# Burkholderia cenocepacia sbp, Sulfate-binding protein

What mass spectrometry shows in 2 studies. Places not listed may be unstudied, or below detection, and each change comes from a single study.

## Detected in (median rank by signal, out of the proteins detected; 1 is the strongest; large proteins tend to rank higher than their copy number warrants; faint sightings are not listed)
* cultured cells | rank 930 of 2200 (2 studies, 390 to 1500)

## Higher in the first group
* pglL complemented vs pglL deletion — Burkholderia cenocepacia K56-2 whole cells grown in LB — 1.5x (n=5)

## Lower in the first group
* pglL deletion vs wild type — Burkholderia cenocepacia K56-2 whole cells grown in LB — 2.2x (n=5)
* OGC deletion vs wild type — Burkholderia cenocepacia K56-2 whole cells grown in LB — 2.6x (n=5)
* pglL and OGC double deletion vs wild type — Burkholderia cenocepacia K56-2 whole cells grown in LB — 2.2x (n=5)